## TG 57:7

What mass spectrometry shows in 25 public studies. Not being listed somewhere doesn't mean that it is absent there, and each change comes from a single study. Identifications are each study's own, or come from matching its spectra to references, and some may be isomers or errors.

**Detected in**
  liver (Mus musculus) [4 studies]
  sciatic nerve (Mus musculus) [3 studies]
  blood plasma (Homo sapiens) [2 studies]
  blood serum (Homo sapiens) [2 studies]
  kidney (Mus musculus) [2 studies]
  blood plasma (Mus musculus) [2 studies]
  skeletal muscle (Mus musculus) [2 studies]
  Huh7 cells (Homo sapiens) [1 study]
  skeletal muscle (Homo sapiens) [1 study]
  muscle (Homo sapiens) [1 study]
  aortic valve (Homo sapiens) [1 study]
  juvenile whole animal (Metacarcinus magister) [1 study]
  retina (Mus musculus) [1 study]
  dorsal root ganglion (Mus musculus) [1 study]
  epididymal adipose tissue (Mus musculus) [1 study]
  cerebral cortex (Mus musculus) [1 study]
  inguinal adipose tissue (Mus musculus) [1 study]
  perigonadal adipose tissue (Mus musculus) [1 study]
  heart (Mus musculus) [1 study]
  blood plasma (Rattus norvegicus) [1 study]
  supraspinatus muscle (Rattus norvegicus) [1 study]
  distal colon (Rattus norvegicus) [1 study]
  colon (Rattus norvegicus) [1 study]
  blood serum (Rattus norvegicus) [1 study]

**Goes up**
  tricuspid aortic valve tissue from female patients with fibro-calcific aortic valve disease | fibrotic vs mildly diseased section | 2.9× (n=6)
  tricuspid aortic valve tissue from female patients with fibro-calcific aortic valve disease | calcific vs mildly diseased section | 2.2× (n=6)
  bicuspid aortic valve tissue from male patients with fibro-calcific aortic valve disease | calcific vs mildly diseased section | 3.5× (n=4)
  colon of rats | fish oil vs control | 2.6× (n=3)
  colon of rats | fish oil vs no fish oil, both with AOM | 10× (n=3)
  distal colon of rats | fish oil vs no fish oil, without tumor | 6.2× (n=3)
  distal colon of rats | fish oil vs no fish oil, with tumor | 7.6× (n=3)
  dorsal root ganglia of male C57BL/6 mice | high-fat diet vs control diet, at 16 weeks | 1.7× (n=10)
  liver of adult male C57BL/6JRcc mice | high-fat diet vs control diet after lactation, control diet from mother and during lactation | 3.2× (n=3)

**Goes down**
  plasma of female mice with experimental autoimmune encephalomyelitis | lauric acid-rich diet vs normal chow, both with vehicle | 3.6× (n=9)
  dorsal root ganglia of male C57BL/6 mice | diet reversal to 10% fat vs continued high-fat diet, both with streptozotocin, at 24 weeks | 2.4× (n=10)